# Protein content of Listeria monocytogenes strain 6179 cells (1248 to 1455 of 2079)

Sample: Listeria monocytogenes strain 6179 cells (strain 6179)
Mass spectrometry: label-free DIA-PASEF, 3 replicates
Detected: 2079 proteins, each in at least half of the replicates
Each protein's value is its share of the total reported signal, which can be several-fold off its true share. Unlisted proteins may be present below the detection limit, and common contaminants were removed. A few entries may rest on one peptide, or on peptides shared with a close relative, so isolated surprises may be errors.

| rank | gene | protein | share (ppm) | seen in |
| --- | --- | --- | --- | --- |
| 1248 | lmo0133 | Lmo0133 protein | 89 | 3/3 |
| 1249 | lmo0625 | Lmo0625 protein | 89 | 3/3 |
| 1250 | lmo0546 | Lmo0546 protein | 89 | 3/3 |
| 1251 | dtd | D-aminoacyl-tRNA deacylase | 89 | 3/3 |
| 1252 | lmo1584 | Lmo1584 protein | 89 | 3/3 |
| 1253 | lmo2494 | Phosphate-specific transport system accessory protein PhoU | 88 | 3/3 |
| 1254 | lmo0735 | Ribulose-phosphate 3-epimerase | 88 | 3/3 |
| 1255 | rsgA2 | Small ribosomal subunit biogenesis GTPase RsgA 2 | 88 | 3/3 |
| 1256 | lmo2207 | Lmo2207 protein | 88 | 3/3 |
| 1257 | lmo1661 | Lmo1661 protein | 88 | 3/3 |
| 1258 | lmo0776 | Lmo0776 protein | 88 | 3/3 |
| 1259 | lmo1811 | ATP-dependent DNA helicase RecG | 88 | 3/3 |
| 1260 | lmo0614 | Lmo0614 protein | 88 | 3/3 |
| 1261 | lmo1662 | Lmo1662 protein | 88 | 3/3 |
| 1262 | lmo2643 | Lmo2643 protein | 88 | 3/3 |
| 1263 | murA1 | UDP-N-acetylglucosamine 1-carboxyvinyltransferase 1 | 87 | 3/3 |
| 1264 | lmo1440 | Lmo1440 protein | 87 | 3/3 |
| 1265 | lmo0524 | Lmo0524 protein | 87 | 3/3 |
| 1266 | lmo2641 | Lmo2641 protein | 87 | 3/3 |
| 1267 | lmo2139 | Lmo2139 protein | 87 | 3/3 |
| 1268 | motB | MotB protein | 86 | 3/3 |
| 1269 | lmo0914 | Lmo0914 protein | 86 | 3/3 |
| 1270 | lmo1201 | Uroporphyrinogen-III C-methyltransferase | 86 | 3/3 |
| 1271 | lmo2465 | Lmo2465 protein | 86 | 3/3 |
| 1272 | lmo1019 | Lmo1019 protein | 86 | 3/3 |
| 1273 | lmo2343 | Lmo2343 protein | 86 | 3/3 |
| 1274 | hemA | Glutamyl-tRNA reductase | 85 | 3/3 |
| 1275 | trpB | Tryptophan synthase beta chain | 85 | 3/3 |
| 1276 | rpe | Ribulose-phosphate 3-epimerase | 85 | 3/3 |
| 1277 | lmo1608 | UPF0354 protein lmo1608 | 85 | 3/3 |
| 1278 | lmo1868 | Lmo1868 protein | 85 | 3/3 |
| 1279 | lmo1982 | Lmo1982 protein | 85 | 3/3 |
| 1280 | lmo0697 | Flagellar hook protein FlgE | 85 | 3/3 |
| 1281 | lmo0912 | Lmo0912 protein | 85 | 3/3 |
| 1282 | lmo0877 | Lmo0877 protein | 84 | 3/3 |
| 1283 | lmo1585 | Lmo1585 protein | 84 | 3/3 |
| 1284 | fni | Isopentenyl-diphosphate delta-isomerase | 84 | 3/3 |
| 1285 | lmo0909 | Lmo0909 protein | 84 | 3/3 |
| 1286 | lmo2746 | Lmo2746 protein | 84 | 3/3 |
| 1287 | lmo0802 | Lmo0802 protein | 84 | 3/3 |
| 1288 | lmo0111 | Lmo0111 protein | 84 | 3/3 |
| 1289 | lmo1387 | Lmo1387 protein | 84 | 3/3 |
| 1290 | lmo0031 | Transcriptional regulator LacI family | 84 | 3/3 |
| 1291 | lmo2775 | Lmo2775 protein | 83 | 2/3 |
| 1292 | lmo2175 | Lmo2175 protein | 83 | 3/3 |
| 1293 | coaE | Dephospho-CoA kinase | 83 | 3/3 |
| 1294 | lmo0531 | Lmo0531 protein | 83 | 3/3 |
| 1295 | actA | Actin assembly-inducing protein | 83 | 3/3 |
| 1296 | lmo1396 | CDP-diacylglycerol--glycerol-3-phosphate 3-phosphatidyltransferase | 83 | 3/3 |
| 1297 | hisA | 1-(5-phosphoribosyl)-5-[(5-phosphoribosylamino)methylideneamino] imidazole-4-carboxamide isomerase | 83 | 3/3 |
| 1298 | lmo0255 | Lmo0255 protein | 83 | 3/3 |
| 1299 | lmo2431 | Lmo2431 protein | 83 | 3/3 |
| 1300 | lmo1363 | Farnesyl diphosphate synthase | 83 | 3/3 |
| 1301 | lmo1366 | Lmo1366 protein | 83 | 3/3 |
| 1302 | lmo1039 | Lmo1039 protein | 83 | 3/3 |
| 1303 | lmo2366 | Lmo2366 protein | 82 | 3/3 |
| 1304 | lmo0764 | lipoate--protein ligase | 82 | 3/3 |
| 1305 | lmo0759 | Lmo0759 protein | 82 | 3/3 |
| 1306 | lmo0538 | Lmo0538 protein | 82 | 3/3 |
| 1307 | lmo0522 | Lmo0522 protein | 81 | 3/3 |
| 1308 | lmo0826 | Lmo0826 protein | 81 | 3/3 |
| 1309 | lmo2463 | Lmo2463 protein | 81 | 3/3 |
| 1310 | qoxB | Quinol oxidase subunit 1 | 81 | 3/3 |
| 1311 | accD | Acetyl-coenzyme A carboxylase carboxyl transferase subunit beta | 81 | 3/3 |
| 1312 | lmo2587 | Lmo2587 protein | 81 | 2/3 |
| 1313 | lmo2432 | Lmo2432 protein | 80 | 3/3 |
| 1314 | htpX | Protease HtpX homolog | 80 | 3/3 |
| 1315 | lmo0601 | Lmo0601 protein | 80 | 3/3 |
| 1316 | lmo1042 | Molybdopterin molybdenumtransferase | 80 | 3/3 |
| 1317 | lmo0721 | Putative fibronectin-binding protein | 80 | 3/3 |
| 1318 | acpS | Holo-[acyl-carrier-protein] synthase | 80 | 3/3 |
| 1319 | lmo1502 | Putative pre-16S rRNA nuclease | 80 | 3/3 |
| 1320 | lmo2765 | Lmo2765 protein | 80 | 3/3 |
| 1321 | lmo1525 | Single-stranded-DNA-specific exonuclease RecJ | 80 | 3/3 |
| 1322 | lmo0888 | mRNA interferase | 80 | 3/3 |
| 1323 | lmo1507 | Lmo1507 protein | 80 | 3/3 |
| 1324 | eutB | Ethanolamine ammonia-lyase large subunit | 80 | 3/3 |
| 1325 | priA | ATP-dependent DNA helicase PriA | 79 | 3/3 |
| 1326 | lmo0656 | Lmo0656 protein | 79 | 3/3 |
| 1327 | lmo0578 | Putative conserved membrane protein | 79 | 3/3 |
| 1328 | lmo2740 | Lmo2740 protein | 79 | 3/3 |
| 1329 | lmo1718 | Lmo1718 protein | 79 | 3/3 |
| 1330 | lmo0397 | Lmo0397 protein | 79 | 3/3 |
| 1331 | lmo2258 | Lmo2258 protein | 79 | 3/3 |
| 1332 | lmo0597 | Lmo0597 protein | 79 | 3/3 |
| 1333 | lmo0946 | Lmo0946 protein | 79 | 3/3 |
| 1334 | lmo2447 | Lmo2447 protein | 79 | 3/3 |
| 1335 | lmo2751 | Lmo2751 protein | 79 | 3/3 |
| 1336 | lmo2800 | Lmo2800 protein | 78 | 3/3 |
| 1337 | lmo2593 | Lmo2593 protein | 78 | 3/3 |
| 1338 | uppS | Isoprenyl transferase | 78 | 3/3 |
| 1339 | ami | Autolysin, amidase | 78 | 3/3 |
| 1340 | lmo2541 | Threonylcarbamoyl-AMP synthase | 78 | 3/3 |
| 1341 | lmo0480 | Lmo0480 protein | 78 | 3/3 |
| 1342 | lmo1123 | Lmo1123 protein | 78 | 3/3 |
| 1343 | lmo1282 | Lmo1282 protein | 78 | 3/3 |
| 1344 | lmo1323 | Lmo1323 protein | 78 | 3/3 |
| 1345 | mnmE | tRNA modification GTPase MnmE | 78 | 3/3 |
| 1346 | lmo2173 | Lmo2173 protein | 77 | 3/3 |
| 1347 | lmo0784 | Lmo0784 protein | 77 | 3/3 |
| 1348 | lmo0629 | Lmo0629 protein | 77 | 3/3 |
| 1349 | lipL | Lipoyl-[GcvH]:protein N-lipoyltransferase | 77 | 3/3 |
| 1350 | lmo1069 | Lmo1069 protein | 77 | 3/3 |
| 1351 | ispF | 2-C-methyl-D-erythritol 2,4-cyclodiphosphate synthase | 77 | 3/3 |
| 1352 | lmo1266 | Lmo1266 protein | 77 | 3/3 |
| 1353 | lmo1041 | Lmo1041 protein | 76 | 3/3 |
| 1354 | lmo2097 | Lmo2097 protein | 76 | 3/3 |
| 1355 | lmo1223 | Lmo1223 protein | 76 | 3/3 |
| 1356 | lmo0797 | Lmo0797 protein | 76 | 3/3 |
| 1357 | lmo1940 | asparaginase | 76 | 3/3 |
| 1358 | lmo1968 | Lmo1968 protein | 76 | 3/3 |
| 1359 | lmo2684 | Permease IIC component | 76 | 3/3 |
| 1360 | lmo0260 | Lmo0260 protein | 76 | 3/3 |
| 1361 | lmo1857 | UPF0346 protein lmo1857 | 76 | 2/3 |
| 1362 | cobQ | Cobyric acid synthase | 76 | 3/3 |
| 1363 | lmo2698 | Lmo2698 protein | 75 | 3/3 |
| 1364 | lmo0374 | Lmo0374 protein | 75 | 3/3 |
| 1365 | lmo2215 | Lmo2215 protein | 75 | 3/3 |
| 1366 | lmo0042 | Lmo0042 protein | 75 | 3/3 |
| 1367 | ispG | 4-hydroxy-3-methylbut-2-en-1-yl diphosphate synthase (flavodoxin) | 75 | 3/3 |
| 1368 | lmo0547 | Lmo0547 protein | 75 | 3/3 |
| 1369 | whiA | Probable cell division protein WhiA | 75 | 3/3 |
| 1370 | recX | Regulatory protein RecX | 75 | 3/3 |
| 1371 | atpB | ATP synthase subunit a | 75 | 3/3 |
| 1372 | lmo1890 | Lmo1890 protein | 75 | 3/3 |
| 1373 | lmo1035 | Lmo1035 protein | 75 | 3/3 |
| 1374 | lmo1048 | Molybdenum cofactor biosynthesis protein B | 75 | 3/3 |
| 1375 | lmo0178 | Lmo0178 protein | 75 | 3/3 |
| 1376 | lmo2842 | Catabolite control protein A | 75 | 3/3 |
| 1377 | lmo1394 | Lmo1394 protein | 75 | 3/3 |
| 1378 | ung2 | Uracil-DNA glycosylase 2 | 74 | 3/3 |
| 1379 | ade | Adenine deaminase | 74 | 3/3 |
| 1380 | lmo1715 | Lmo1715 protein | 74 | 2/3 |
| 1381 | lmo1214 | Lmo1214 protein | 74 | 3/3 |
| 1382 | lmo0209 | Uncharacterized protein Lmo0209 | 74 | 3/3 |
| 1383 | hisE | Phosphoribosyl-ATP pyrophosphatase | 74 | 3/3 |
| 1384 | lmo2730 | Lmo2730 protein | 74 | 3/3 |
| 1385 | lmo2504 | Lmo2504 protein | 74 | 3/3 |
| 1386 | lmo2300 | Putative terminase large subunit from Bacteriophage A118 | 74 | 3/3 |
| 1387 | lmo1873 | Dihydrofolate reductase | 74 | 3/3 |
| 1388 | lmo0430 | Lmo0430 protein | 74 | 3/3 |
| 1389 | lmo2388 | Lmo2388 protein | 73 | 3/3 |
| 1390 | lmo0958 | Lmo0958 protein | 73 | 3/3 |
| 1391 | lmo1513 | cysteine desulfurase | 73 | 3/3 |
| 1392 | lmo0768 | Lmo0768 protein | 73 | 3/3 |
| 1393 | lmo2677 | Lmo2677 protein | 73 | 3/3 |
| 1394 | lmo2080 | Lmo2080 protein | 72 | 3/3 |
| 1395 | coaA | Pantothenate kinase | 72 | 3/3 |
| 1396 | lmo2773 | Lmo2773 protein | 72 | 3/3 |
| 1397 | lmo0195 | Lmo0195 protein | 72 | 3/3 |
| 1398 | lmo2276 | Lmo2276 protein | 72 | 3/3 |
| 1399 | lmo0602 | Lmo0602 protein | 71 | 3/3 |
| 1400 | lmo2109 | Lmo2109 protein | 71 | 3/3 |
| 1401 | lmo1338 | Lmo1338 protein | 71 | 3/3 |
| 1402 | lmo0537 | Lmo0537 protein | 71 | 3/3 |
| 1403 | lmo2406 | Lmo2406 protein | 71 | 3/3 |
| 1404 | lmo1353 | Lmo1353 protein | 71 | 3/3 |
| 1405 | lmo0840 | Lmo0840 protein | 71 | 3/3 |
| 1406 | lmo0634 | Lmo0634 protein | 71 | 3/3 |
| 1407 | lmo1242 | Lmo1242 protein | 71 | 3/3 |
| 1408 | pyrF | Orotidine 5'-phosphate decarboxylase | 71 | 3/3 |
| 1409 | lmo1219 | Lmo1219 protein | 70 | 2/3 |
| 1410 | lmo1728 | Lmo1728 protein | 70 | 3/3 |
| 1411 | lmo1453 | Lmo1453 protein | 70 | 3/3 |
| 1412 | lmo0864 | Lmo0864 protein | 70 | 2/3 |
| 1413 | lmo1166 | Lmo1166 protein | 70 | 3/3 |
| 1414 | lmo0311 | Lmo0311 protein | 70 | 2/3 |
| 1415 | recR | Recombination protein RecR | 70 | 3/3 |
| 1416 | lmo2106 | Lmo2106 protein | 70 | 3/3 |
| 1417 | cobD | threonine-phosphate decarboxylase | 70 | 3/3 |
| 1418 | lmo1861 | Lmo1861 protein | 70 | 3/3 |
| 1419 | lmo0372 | Lmo0372 protein | 70 | 3/3 |
| 1420 | lmo2571 | nicotinamidase | 69 | 3/3 |
| 1421 | dnaE | DNA polymerase III subunit alpha | 69 | 3/3 |
| 1422 | lmo0131 | Lmo0131 protein | 69 | 3/3 |
| 1423 | lmo1358 | Lmo1358 protein | 69 | 3/3 |
| 1424 | lmo2373 | Lmo2373 protein | 69 | 3/3 |
| 1425 | lmo0852 | Lmo0852 protein | 69 | 3/3 |
| 1426 | lmo0651 | Lmo0651 protein | 69 | 3/3 |
| 1427 | lmo1020 | Lmo1020 protein | 69 | 3/3 |
| 1428 | lmo2823 | Lmo2823 protein | 69 | 3/3 |
| 1429 | lmo2473 | Gluconeogenesis factor | 69 | 3/3 |
| 1430 | glpF | GlpF protein | 69 | 3/3 |
| 1431 | lmo1645 | Nuclease SbcCD subunit C | 69 | 3/3 |
| 1432 | lmo0820 | Lmo0820 protein | 69 | 3/3 |
| 1433 | lmo1932 | Lmo1932 protein | 69 | 3/3 |
| 1434 | lmo2555 | Lmo2555 protein | 69 | 3/3 |
| 1435 | lmo0935 | Putative tRNA (cytidine(34)-2'-O)-methyltransferase | 68 | 3/3 |
| 1436 | bvrA | Transcription antiterminator | 68 | 3/3 |
| 1437 | lmo1164 | Corrinoid adenosyltransferase | 68 | 3/3 |
| 1438 | lmo0437 | Lmo0437 protein | 68 | 3/3 |
| 1439 | lmo1485 | Lmo1485 protein | 68 | 3/3 |
| 1440 | lmo0580 | Lmo0580 protein | 68 | 3/3 |
| 1441 | lmo1249 | Lmo1249 protein | 68 | 3/3 |
| 1442 | fbp | Fructose-1,6-bisphosphatase class 3 | 68 | 3/3 |
| 1443 | lmo0736 | Lmo0736 protein | 68 | 3/3 |
| 1444 | lmo0734 | Lmo0734 protein | 68 | 3/3 |
| 1445 | lmo1692 | Lmo1692 protein | 68 | 3/3 |
| 1446 | lmo2141 | Lmo2141 protein | 68 | 3/3 |
| 1447 | lmo0779 | UPF0266 membrane protein lmo0779 | 67 | 2/3 |
| 1448 | rlmH | Ribosomal RNA large subunit methyltransferase H | 67 | 3/3 |
| 1449 | lmo1487 | bis(5'-nucleosyl)-tetraphosphatase (symmetrical) | 67 | 3/3 |
| 1450 | lmo0291 | Lmo0291 protein | 67 | 3/3 |
| 1451 | lmo1217 | Lmo1217 protein | 67 | 3/3 |
| 1452 | lmo0870 | Lmo0870 protein | 67 | 3/3 |
| 1453 | dbpA | ATP-dependent RNA helicase DbpA | 67 | 3/3 |
| 1454 | lmo2007 | Lmo2007 protein | 67 | 3/3 |
| 1455 | lmo1595 | Lmo1595 protein | 67 | 3/3 |